Title: Sgpl1 Sphingosine-1-phosphate lyase 1 in Rattus norvegicus

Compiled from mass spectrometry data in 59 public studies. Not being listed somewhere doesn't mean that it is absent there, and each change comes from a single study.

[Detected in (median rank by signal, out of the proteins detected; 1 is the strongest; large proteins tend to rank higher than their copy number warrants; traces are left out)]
  biotube graft — no. 200 of 1600 (1 study)
  NR8383 cells — no. 390 of 3700 (2 studies, 340 to 440)
  R28 cells — no. 590 of 4200 (1 study)
  thymus — no. 590 of 3800 (1 study)
  NR8383 macrophages — no. 420 of 1300 (1 study)
  cultured neuronal cells — no. 920 of 6300 (1 study)
  Sertoli cells — no. 900 of 4400 (1 study)
  INS-1E cells — no. 1600 of 6300 (2 studies, 1200 to 2000)
  cerebellar white matter — no. 1400 of 4900 (1 study)
  cardiomyocytes — no. 1500 of 5500 (1 study)
  INS-1 832/13 cells — no. 1200 of 3200 (1 study)
  liver — no. 1200 of 3400 (11 studies, middle half 1100 to 1700)
  brain — no. 1600 of 5500 (2 studies, 1300 to 1800)
  PC12 cells — no. 1300 of 3600 (1 study)
  prostate — no. 1400 of 3900 (1 study)
  trigeminal ganglion — no. 1700 of 4800 (1 study)
  spinal cord — no. 1800 of 4900 (3 studies, 1400 to 4000)
  INS-1 cells — no. 1800 of 5000 (1 study)
  frontal cortex — no. 2300 of 6700 (1 study)
  cerebellum molecular layer — no. 2000 of 5100 (1 study)
  astrocytes — no. 1700 of 3700 (1 study)
  cardiomyocyte-neuron co-culture — no. 1400 of 2500 (1 study)
  bone marrow mesenchymal stromal cells — no. 2400 of 7300 (1 study)
  heart primordium — no. 2400 of 7200 (1 study)
  neurointermediate lobe of pituitary — no. 2400 of 7400 (2 studies, 1900 to 3000)
  oligodendrocyte precursor cells — no. 1800 of 3400 (1 study)
  atrial cardiomyocytes — no. 2000 of 4400 (1 study)
  cortical neurons — no. 2300 of 4700 (1 study)
  left ventricle — no. 2500 of 5400 (1 study)
  hippocampus — no. 3100 of 8000 (3 studies, 2300 to 4700)
  left atrium — no. 2600 of 5600 (1 study)
  primitive heart tube — no. 3000 of 7100 (1 study)
  right atrium — no. 2700 of 5700 (1 study)
  right ventricle — no. 2600 of 5300 (1 study)
  spermatocytes — no. 2400 of 4300 (1 study)
  RCS cells — no. 2200 of 3400 (1 study)
  heart — no. 2800 of 5500 (4 studies, 2000 to 4400)
  kidney tubules — no. 2900 of 5900 (1 study)
  spermatids — no. 2500 of 4200 (1 study)
  kidney — no. 3100 of 6200 (4 studies, 1800 to 3500)
  testis — no. 2600 of 4200 (2 studies, 1700 to 3500)
  glomerulus — no. 3300 of 6200 (1 study)
  submandibular gland — no. 2900 of 4700 (1 study)
  lung — no. 4100 of 7600 (2 studies, 3100 to 5100)

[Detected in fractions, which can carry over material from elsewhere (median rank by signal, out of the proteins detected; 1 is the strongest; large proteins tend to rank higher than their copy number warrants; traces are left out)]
  L6 myoblasts, membranes — no. 230 of 6200 (1 study)
  INS-1E cells, membranes — no. 820 of 9300 (1 study)
  liver, microsomes — no. 970 of 5400 (1 study)

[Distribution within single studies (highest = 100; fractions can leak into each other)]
  tumor cell spheroids 100, angiotumoroids 84, microvascular fragment spheroids 35
  fractions of INS-1E cells: membranes 100, whole 35, nucleus 20

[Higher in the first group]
  angiotumoroid (tumor cells plus microvascular fragments) vs microvascular fragment spheroid [angiotumoroids of primary rat breast tumor cells co-cultured with adipose-derived microvascular fragments in low-attachment culture vs spheroids of rat adipose-derived microvascular fragments grown in low-attachment culture]: 2.5× (n=4)
  hypoxia-ischemia with placebo vs sham surgery [right brain hemisphere of postnatal day 7 Wistar rat pups]: 1.8× (n=12)
  NHE6 knockout vs wild type [hippocampus of young (1.5-month-old) male rats]: 1.3× (n=7)
  NHE6 knockout vs wild type [hippocampus of 8.5-month-old male rats]: 1.4× (n=7)

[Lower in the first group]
  7-day myotubes vs undifferentiated myoblasts [membrane-enriched fraction of rat L6 myoblast cell line differentiated into myotubes]: 1.7× (n=3)

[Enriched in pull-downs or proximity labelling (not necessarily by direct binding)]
  PDE3A1-mCherry pull-down vs mCherry alone [RFP-Trap pull-downs from neonatal rat ventricular myocytes]: quantified only in PDE3A1 bait (n=3)

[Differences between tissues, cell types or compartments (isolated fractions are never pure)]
  membrane fraction vs total lysate [Rattus norvegicus INS-1E cells]: 2.3× higher (n=3)
  nucleus vs total lysate [Rattus norvegicus INS-1E cells]: 1.8× lower (n=3)
  testis vs liver, both fresh frozen [Rattus norvegicus]: 1.5× lower (n=4)